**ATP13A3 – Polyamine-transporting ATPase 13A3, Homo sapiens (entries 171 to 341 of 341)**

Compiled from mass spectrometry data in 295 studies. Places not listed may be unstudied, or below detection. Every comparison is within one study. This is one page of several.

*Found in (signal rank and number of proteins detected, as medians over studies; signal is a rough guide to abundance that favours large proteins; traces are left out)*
- MCF10A cells	rank 5400 of 8400 (2 studies, 4900 to 5900)
- cardiac endothelial cells	rank 5500 of 8400 (1 study)
- Merkel cell carcinoma xenograft tumor (Homo sapiens with Mus musculus)	rank 6400 of 11000 (1 study)
- lung endothelial cells	rank 5800 of 8500 (1 study)
- brain endothelial cells	rank 5900 of 8500 (1 study)
- T-REx-293 cells	rank 6200 of 8900 (1 study)

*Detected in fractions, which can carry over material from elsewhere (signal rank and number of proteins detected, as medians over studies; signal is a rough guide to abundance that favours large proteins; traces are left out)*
- monocytes, cell surface	rank 52 of 500 (1 study)
- THP-1 cells, cell surface	rank 71 of 540 (1 study)
- plasma cells, cell surface	rank 230 of 3500 (1 study)
- HaCaT cells, cell surface	rank 160 of 1100 (1 study)
- EBV B lymphoblastoid cells, cell surface	rank 280 of 2700 (1 study)
- ARH-77 cells, cell surface	rank 280 of 2500 (1 study)
- CD14+ monocytes, cell surface	rank 140 of 500 (1 study)
- HFFF-TERT fibroblasts, cell surface	rank 270 of 1900 (2 studies, 210 to 340)
- B-ALL cell lines, cell surface	rank 190 of 750 (1 study)
- HepG2 cells, mitochondria	rank 280 of 1700 (1 study)
- SEM cells, cell surface	rank 340 of 2400 (1 study)
- REH cells, cell surface	rank 360 of 2300 (1 study)
- KOPN-8 cells, cell surface	rank 350 of 2100 (1 study)
- myeloma cell lines, cell surface	rank 250 of 850 (1 study)
- BEL-1 cells, cell surface	rank 420 of 2300 (1 study)
- TOM-1 cells, cell surface	rank 460 of 2300 (1 study)
- K562 cells, lysosomal insoluble fraction	rank 630 of 3600 (1 study)
- A549 cells, early endosomes (Homo sapiens with Influenza A virus)	rank 930 of 7400 (1 study)
- ARPE-19 cells, early endosomes	rank 560 of 2600 (1 study)
- RS4;11 cells, cell surface	rank 570 of 2600 (1 study)
- SUP-B15 cells, cell surface	rank 540 of 2300 (1 study)
- pancreatic stellate cells, cell surface	rank 520 of 1800 (1 study)
- HEK293T cells, extracellular vesicles	rank 720 of 3400 (2 studies, 280 to 1200)
- SK-N-AS cells, plasma membrane	rank 840 of 4400 (1 study)
- PANC-1 cells, extracellular vesicles	rank 660 of 2500 (1 study)
- A549 cells, late endosomes (Homo sapiens with Influenza A virus)	rank 1100 of 7200 (1 study)
- ARPE-19 cells, late endosomes	rank 690 of 2400 (1 study)
- RPMI 8226 cells, cell surface	rank 880 of 3400 (1 study)
- K562 cells, lysosomes	rank 950 of 3700 (1 study)
- RPE1 cells, chromatin	rank 1300 of 4600 (1 study)
- NB-EBC1 cells, plasma membrane	rank 1300 of 5000 (1 study)
- SK-N-BE(2)-C cells, plasma membrane	rank 1400 of 4900 (1 study)
- engineered vascular tissue, ECM-enriched extract (guanidine)	rank 2100 of 7800 (1 study)
- engineered vascular tissue, soluble extract	rank 2200 of 8100 (1 study)

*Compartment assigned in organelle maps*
- cytoplasm (UniProt gives recycling endosome membrane and early endosome membrane)	MRC-5 cells, fibroblasts
- endoplasmic reticulum, including peroxisome (UniProt gives recycling endosome membrane and early endosome membrane)	HCC827 cells, NCI-H322 cells
- plasma membrane (UniProt gives recycling endosome membrane and early endosome membrane)	CFBE41o- cells

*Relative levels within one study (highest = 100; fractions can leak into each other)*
- HCC1937 cells 100, HCC1954 cells 66, HCC70 cells 53, LCC2 cells 47, down to HCC1187 cells 34
- T47D cells 100, HCC1419 cells 71, BT-20 cells 66, SUM149PT cells 55, down to MCF7 cells 41
- foreskin fibroblasts 100, induced pluripotent stem cells 65, embryoid bodies 43
- COR-L24 cells 100, SU.86.86 cells 80, KYSE-270 cells 28, TT cells 4
- fractions of trophectoderm stem cells: extracellular vesicles 100, nanovesicles 45, whole 29
- SK-N-AS cells 100, CAL-33 cells 90, Jurkat cells 38, HEK293T cells 29
- AsPC-1 cells 100, Panc 10.05 cells 15, PANC-1 cells 9, MIA PaCa-2 cells 6, down to HPAC cells 1
- NOMO-1 cells 100, K562 cells 29, MOLM-16 cells 25

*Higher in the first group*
- EBV infection (2 days) vs uninfected, in primary B cells isolated from human peripheral blood and cultured: 2.4x (n=3)
- EBV infection (4 days) vs uninfected, in primary B cells isolated from human peripheral blood and cultured: 3.1x (n=3)
- EBV infection (7 days) vs uninfected, in primary B cells isolated from human peripheral blood and cultured: 2.5x (n=3)
- EBV infection (14 days) vs uninfected, in primary B cells isolated from human peripheral blood and cultured: 3x (n=3)
- EBV infection (28 days) vs uninfected, in primary B cells isolated from human peripheral blood and cultured: 2.7x (n=3)
- development group (neonates and infants) vs children and adults, in brain microvessels isolated from post-mortem human cortex: 3.4x (n=10)
- colon tumour vs non-tumour mucosa, in extracellular vesicles isolated from the interstitium of human colon tissue: 2.5x (n=10)
- 1% O2 vs 20% O2 for 7 days, in primary human coronary artery endothelial cells cultured for 7 days: 2.8x (n=5)
- p53 and p62 double knockdown vs control shRNA, in cultured human cancer cells carrying mutant p53 R273H: 1.8x (n=2)
- Torin plus ATR inhibitor vs Torin alone, in cultured human cells (FamC set): 1.3x (n=4)
- Torin plus ATR inhibitor vs Torin alone, in cultured human cells (FamB set): 1.3x (n=4)
- chloroquine vs untreated, in human Hap1 cells: 1.5x (n=2)
- gefitinib-resistant HCC827/GR vs parental HCC827, in human HCC827 lung adenocarcinoma cells: 3x (n=3)
- HNF4A DNA-binding domain deletion vs wild type, at day 16, in immature hepatocytes (day 16 of differentiation) derived from human embryonic stem cells: 1.6x (n=4)
- MG132 (from 2 h after infection) vs no MG132, in vaccinia virus infection at 12 h, in human HFFF-TERT fibroblasts: 1.5x (n=3)
- CD44 siRNA knockdown vs control, in human Hs578T breast cancer cells: 1.6x (n=3)
- miR-940 overexpression vs control pre-miR transfection, in human HT-1080 fibrosarcoma cells: 1.6x (n=4)
- replicative senescent vs proliferative, both ATP-supplemented, in NP-40-soluble fraction of human IMR90 lung fibroblasts: 1.5x (n=4)
- Ngn2-induced neurons (18 days) vs hiPSCs, in human hiPSC-derived Ngn2-induced neurons vs human hiPSCs: 2.1x (n=2)
- ATG12 knockout vs wild type, in day-12 induced neurons derived from human H9 embryonic stem cells: 1.7x (n=3)
- day 60 vs day 5 of maturation, wild type, in human iPSC-derived cardiomyocytes: 3.5x (n=3)
- day 60 vs day 5 of maturation, cTnC D65A mutant, in human iPSC-derived cardiomyocytes: 6.8x (n=3)
- LPS (24 h) vs unstimulated, in human iPSC-derived macrophages (KOLF2 line) differentiated in culture: 2.7x (n=3)
- day 11 of differentiation vs day 0 iPSCs, in human Ff-I01 iPSCs differentiated into hepatocyte-like cells in 2D culture: 1.5x (n=3)
- day 13 of differentiation vs day 0 iPSCs, in human Ff-I01 iPSCs differentiated into hepatocyte-like cells in 2D culture: 2.1x (n=3)
- day 17 of differentiation vs day 0 iPSCs, in human Ff-I01 iPSCs differentiated into hepatocyte-like cells in 2D culture: 2.6x (n=2)
- day 21 of differentiation vs day 0 iPSCs, in human Ff-I01 iPSCs differentiated into hepatocyte-like cells in 2D culture: 1.9x (n=3)
- erdafitinib-resistant vs parental, in human JMSU1 bladder cancer cells: 2x (n=3)
- MYLIP knockdown vs non-targeting control, in lysosomes isolated by Lyso-IP from human K562 CRISPRi cells (total lysosomal extract): 1.4x (n=3)
- ATP6V1E1 knockdown vs non-targeting control, in lysosomes isolated by Lyso-IP from human K562 CRISPRi cells (total lysosomal extract): 1.8x (n=3)
- CL1-5 cell line vs CL1-0 cell line, in membrane proteins from human lung adenocarcinoma cell lines: 4.8x (n=3)
- STARD7 shRNA knockdown vs control shRNA, in human MCF7 breast cancer cells: 3.2x (n=3)
- palbociclib (7 days) vs DMSO, in serum-containing medium, in human MDA-MB-231 breast cancer cells: 1.5x (n=2)
- CAF-induced MDSC vs immature dendritic cells, in monocyte-derived myeloid cells from healthy human blood donors: 2.4x (n=3)
- EZH2 inhibitor vs DMSO, in human OCI-Ly7 diffuse large B cell lymphoma cells: 1.6x (n=4)
- day 59 duct-like organoids vs day 13 pancreatic progenitors, in pancreatic cells differentiated in vitro from human embryonic stem cell line HUES8: 1.6x (n=3)
- Semliki Forest virus infection vs mock, in human THP-1 cells: quantified only in SFV infected (n=4)
- prostratin vs untreated, in human U1 promonocytic cells latently infected with HIV-1: 1.4x (n=3)
- TBXT-inhibiting DARPin D4 vs control DARPin E3_5, both with non-targeting sgRNA, in human UM-Chor1 chordoma cells expressing Cas9: 1.6x (n=3)

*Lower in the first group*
- IFNα2a vs untreated, in cell surface-enriched proteins from primary human CD14+ monocytes cultured overnight: 1.6x (n=5)
- covalent PIN1 inhibitor CL41 vs DMSO, in cultured human cells: 1.3x (n=2)
- LIN28B siRNA vs non-targeting control siRNA, in human Daoy medulloblastoma cells: 1.7x (n=3)
- embryoid bodies vs iPSCs, in embryoid bodies differentiated from human hi12 iPSCs vs human hi12 induced pluripotent stem cells: 1.5x (n=3)
- auxin-induced UPF1 depletion (18 h) vs DMSO, in human HCT116 cells with auxin-inducible degron-tagged UPF1: 1.5x (n=5)
- auxin-induced UPF1 depletion (24 h) vs DMSO, in human HCT116 cells with auxin-inducible degron-tagged UPF1: 2x (n=4)
- indisulam (24 h) vs DMSO, in human HCT116 cells: 2.4x (n=6)
- BI03058451 (1 µM, 24 h) vs DMSO, in human HEK293 cells: 1.4x (n=3)
- CC-885 (1 µM, 24 h) vs DMSO, in human HEK293 cells: 1.5x (n=3)
- doxycycline-induced SPG7 E409Q vs uninduced (DMSO), in human HEK cells with inducible His-tagged SPG7: 1.8x (n=5)
- MARCHF6 knockout vs non-targeting control, in human HEK293T cells: 1.5x (n=3)
- serum starvation (0.01% FBS, 1 day) vs complete medium, in proliferative early-passage human IMR90 lung fibroblasts: 1.9x (n=3)
- induced hepatocytes vs iPSCs, both control, in induced hepatocytes differentiated from human iPSCs in culture vs human induced pluripotent stem cells: 1.5x (n=5)
- day 2 vs day 0 of neuronal differentiation, in H9 human embryonic stem cells differentiating into induced neurons by NGN2 induction: 1.3x (n=2)
- day 4 vs day 0 of neuronal differentiation, in H9 human embryonic stem cells differentiating into induced neurons by NGN2 induction: 1.6x (n=2)
- day 6 vs day 0 of neuronal differentiation, in H9 human embryonic stem cells differentiating into induced neurons by NGN2 induction: 1.5x (n=2)
- day 12 vs day 0 of neuronal differentiation, in H9 human embryonic stem cells differentiating into induced neurons by NGN2 induction: 1.5x (n=2)
- day 7 of neuronal induction vs undifferentiated iPSCs, in human iPSC-derived cells carrying doxycycline-inducible NGN2, cultured feeder-free: 2.5x (n=3)
- day 14 of neuronal induction vs undifferentiated iPSCs, in human iPSC-derived cells carrying doxycycline-inducible NGN2, cultured feeder-free: 2.4x (n=3)
- iPSC 201B7 vs parental dermal fibroblasts, in human induced pluripotent stem cells 201B7 vs human dermal fibroblasts HDF1388 in culture: 2x (n=3)
- day 3 vs day 0 of doxycycline-induced NGN3 differentiation, in human NGN3-inducible iPSC-derived neurons (NGN3m line) differentiated in culture: 2.5x (n=3)
- day 5 vs day 0 of doxycycline-induced NGN3 differentiation, in human NGN3-inducible iPSC-derived neurons (NGN3m line) differentiated in culture: quantified only in Day 0 (n=3)
- day 4 of differentiation vs day 0 iPSCs, in human Ff-I01 iPSCs differentiated into hepatocyte-like cells in 2D culture: 1.6x (n=2)
- activation for 18 h vs unstimulated, in human Jurkat T cells: 1.5x (n=3)
- CDS2 knockout vs control sgRNA, in human K562 leukemia cells: 1.7x (n=4)
- differentiation day 1 (24 h) vs proliferating myoblasts (day -1), in immortalized human KM155C25 skeletal muscle satellite cells: 1.6x (n=3)
- differentiation day 2 (48 h) vs proliferating myoblasts (day -1), in immortalized human KM155C25 skeletal muscle satellite cells: 1.4x (n=3)
- differentiation day 3 (72 h) vs proliferating myoblasts (day -1), in immortalized human KM155C25 skeletal muscle satellite cells: 1.4x (n=3)
- differentiation day 4 (96 h) vs proliferating myoblasts (day -1), in immortalized human KM155C25 skeletal muscle satellite cells: 1.5x (n=3)
- tamoxifen-resistant (TAMR) vs parental, both serum-starved and unstimulated, in human MCF7 breast cancer cells: 1.8x (n=3)
- wild-type FLI1 overexpression vs empty vector, in human MEG-01 megakaryoblastic cells: 1.5x (n=4)
- doxycycline-induced CDS2 knockout vs DMSO vehicle, in human MP41 uveal melanoma cells expressing Cas9 with a doxycycline-inducible CDS2 sgRNA: 1.4x (n=3)
- doxycycline-induced CDS2 knockout vs DMSO vehicle, in human OMM2.5 uveal melanoma cells expressing Cas9 with a doxycycline-inducible CDS2 sgRNA: 1.7x (n=3)
- 10 µM TBBPA vs DMSO (4 days), in in vitro differentiated human SGBS adipocytes: 1.6x (n=4)
- 10 µM TCBPA vs DMSO (4 days), in in vitro differentiated human SGBS adipocytes: 1.6x (n=4)
- 10 µM TBBPA vs DMSO (8 days), in in vitro differentiated human SGBS adipocytes: 2.7x (n=4)
- 10 µM TCBPA vs DMSO (8 days), in in vitro differentiated human SGBS adipocytes: 2x (n=4)
- MZ1-resistant vs parental, in human SUM159 breast cancer cells: 4.7x (n=4)

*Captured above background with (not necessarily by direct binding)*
- HA-SARS-CoV-2 NSP6 pull-down vs control pull-down, in anti-HA pull-downs from human A549 cells expressing HA-tagged viral proteins: quantified only in SARS2 NSP6 (n=4)
- wild-type KRAS PhastID pull-down vs no-bait control, in PhastID proximity-labeling streptavidin pull-downs from human A549 cells: quantified only in KRAS WT bait (n=3)
- KRAS G12C PhastID pull-down vs no-bait control, in PhastID proximity-labeling streptavidin pull-downs from human A549 cells: quantified only in KRAS G12C bait (n=3)
- KRAS G12D PhastID pull-down vs no-bait control, in PhastID proximity-labeling streptavidin pull-downs from human A549 cells: quantified only in KRAS G12D bait (n=3)
- biotin vs no biotin in MyrPalm-BirA* cells, in streptavidin pull-downs from sucrose-gradient fractions of human cells expressing MyrPalm-BirA*: quantified only in MyrPalm plus biotin (n=3)
- MyrPalm-BirA* with biotin vs non-targeted BirA*, in streptavidin pull-downs from sucrose-gradient fractions of human cells expressing MyrPalm-BirA* vs streptavidin pull-downs from sucrose-gradient fractions of human cells expressing BirA*: quantified only in MyrPalm plus biotin (n=2)
- FLAG-ACAD11 pull-down vs empty vector control pull-down, in anti-FLAG pull-downs from human HEK293 cells: 3.1x (n=5)
- Kir2.1 wild-type BioID vs transmembrane control BioID, in BirA*-FLAG bait BioID streptavidin pull-downs from human Flp-In T-REx 293 cells: quantified only in Kir2.1 WT (n=3)
- Kir2.1 Δ314-315 mutant BioID vs transmembrane control BioID, in BirA*-FLAG bait BioID streptavidin pull-downs from human Flp-In T-REx 293 cells: quantified only in Kir2.1 mutant (n=3)
- SLC6A8 wild-type pull-down vs GFP alone, in Strep-Tactin pull-downs from human HEK293 Jump-In cells expressing Strep-HA tagged bait: quantified only in SLC6A8 WT (n=2)
- EGFP-MAST1 truncation mast27 pull-down vs EGFP alone, in GFP-Trap pull-downs from human HEK293 cells overexpressing EGFP-tagged constructs: quantified only in MAST1 trunc 27 (n=3)
- EGFP-MAST1 truncation mast116 pull-down vs EGFP alone, in GFP-Trap pull-downs from human HEK293 cells overexpressing EGFP-tagged constructs: quantified only in MAST1 trunc 116 (n=3)
- EGFP-MAST1 truncation mast168 pull-down vs EGFP alone, in GFP-Trap pull-downs from human HEK293 cells overexpressing EGFP-tagged constructs: quantified only in MAST1 trunc 168 (n=3)
- biotinylated glycoproteins vs non-biotinylated background, parental cells, in cell surface of human 293T cells: 80x (n=4)
- biotinylated glycoproteins vs non-biotinylated background, TECPR2 mutant cells, in cell surface of human 293T cells: 290x (n=4)
- with hydroxylamine vs without hydroxylamine, in acyl-biotin exchange pull-downs from human HEK293T cells: 16x (n=2)
- E273T envelope pull-down vs control pull-down, in anti-FLAG pull-downs from human Huh7 cells expressing FLAG-tagged dengue virus envelope protein: quantified only in Huh7 E273T (n=3)
- EV RNA-tagged pull-down vs control, 5 h co-incubation, in RNA-binding protein pull-downs from human Jurkat T cells co-incubated with EVs from RBE cells: quantified only in EV RNA 5 h (n=3)
- GFP-TSPN6 pull-down vs GFP alone, in anti-GFP pull-downs from human MCF-7 cells overexpressing GFP-tagged proteins vs anti-GFP pull-downs from human MCF-7 cells overexpressing GFP: quantified only in GFP-TSPN6 (n=4)
- endocytosed biotinylated capture vs control capture, normoxia, in streptavidin pull-downs from human U87MG glioma cells: quantified only in Endocytosed normoxia (n=3)
- endocytosed biotinylated capture vs control capture, hypoxia, in streptavidin pull-downs from human U87MG glioma cells: quantified only in Endocytosed hypoxia (n=3)

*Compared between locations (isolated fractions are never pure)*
- fibroblasts vs iPSCs, in Homo sapiens: 1.5x higher (n=3)
- foreskin fibroblasts vs HS980 embryonic stem cells, in Homo sapiens: 1.6x higher (n=3)
- 30,000 g pellet vs 10,000 g pellet, in extracellular vesicles from conditioned medium of human Jurkat cells: 1.9x higher (n=3)
- 100,000 g pellet vs 10,000 g pellet, in extracellular vesicles from conditioned medium of human Jurkat cells: 3x higher (n=3)
- extracellular vesicles vs whole cell lysate, in Homo sapiens trophectoderm stem cells: 3.6x higher (n=6)

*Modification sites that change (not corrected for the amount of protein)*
- K128 ubiquitylation (GlyGly on lysine) (Q9H7F0): atrial fibrillation vs sinus rhythm, in left atrial appendage tissue of patients undergoing cardiac valve surgery: 1.5x higher (n=3)
- K65 ubiquitylation (GlyGly on lysine) (Q9H7F0): atrial fibrillation vs sinus rhythm, in left atrial appendage tissue of patients undergoing cardiac valve surgery: 2.1x higher (n=3)
- S176 phosphorylation (Q9H7F0): 30 min anti-IgM stimulation vs unstimulated, both with DMSO solvent, in human BL-2 Burkitt lymphoma cells: 1.8x higher (n=2)
- S176 phosphorylation (Q9H7F0): USP7 inhibitor (4 h) vs untreated, in human retinal pigment epithelial cells: 1.9x higher (n=2)
- S176 phosphorylation (Q9H7F0): okadaic acid vs untreated, in human retinal pigment epithelial cells: 2.4x higher (n=3)
- S176 phosphorylation (Q9H7F0): soluble Siglec-9 glycopolypeptide vs vehicle, both with LPS for 5 min, in CMAS knockout THP-1 macrophages stimulated with LPS: 1.4x lower (n=3)
- S176 phosphorylation (Q9H7F0): lipid-tethered Siglec-9 glycopolypeptide vs vehicle, both with LPS for 5 min, in CMAS knockout THP-1 macrophages stimulated with LPS: 1.5x lower (n=3)
- S817 phosphorylation (Q9H7F0): USP7 inhibitor (2 h) vs untreated, in human retinal pigment epithelial cells: 1.3x lower (n=3)
- S817 phosphorylation (Q9H7F0): USP7 inhibitor (4 h) vs untreated, in human retinal pigment epithelial cells: 1.3x lower (n=2)
- S817 phosphorylation (Q9H7F0): DYRK1B-SFB overexpression (doxycycline, 36 h) vs DYRK1B control line, in human RPE1 epithelial cells: 1.4x lower (n=2)
- S817 phosphorylation (Q9H7F0): DYRK1A(WT)-SFB overexpression vs parental, in human RPE-1 retinal pigment epithelial cells: 1.9x higher (n=4)
- S817 phosphorylation (Q9H7F0): kinase-dead DYRK1A(K188R)-SFB vs wild-type DYRK1A-SFB overexpression, in human RPE-1 retinal pigment epithelial cells: 1.8x lower (n=4)
- S98 phosphorylation (Q9H7F0): 10% serum (10 min) vs untreated, in human cardiac myocytes (HCM) in culture: 1.9x lower (n=4)
- S98 phosphorylation (Q9H7F0): USP7 inhibitor (4 h) vs untreated, in human retinal pigment epithelial cells: 1.6x lower (n=2)
- S98 phosphorylation (Q9H7F0): MRTX1257 (72 h) vs DMSO, in human SW837 colorectal cancer cells: 1.4x lower (n=4)
- Y94 phosphorylation (Q9H7F0): 10% serum (10 min) vs untreated, in human BT-474 cells: 2.1x higher (n=4)
- Y94 phosphorylation (Q9H7F0): 10% serum (10 min) vs untreated, in human cardiac myocytes (HCM) in culture: 190x higher (n=4)